## Flavobacterium johnsoniae pgi – Glucose-6-phosphate isomerase

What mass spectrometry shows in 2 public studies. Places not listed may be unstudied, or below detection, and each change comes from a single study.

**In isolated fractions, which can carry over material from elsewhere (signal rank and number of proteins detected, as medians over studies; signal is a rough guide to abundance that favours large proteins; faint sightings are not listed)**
cultured cells, soluble fraction [rank 200 of 2400 (1 study)]
cultured cells, culture medium [rank 170 of 1200 (1 study)]
cultured cells, outer membrane [rank 380 of 1800 (1 study)]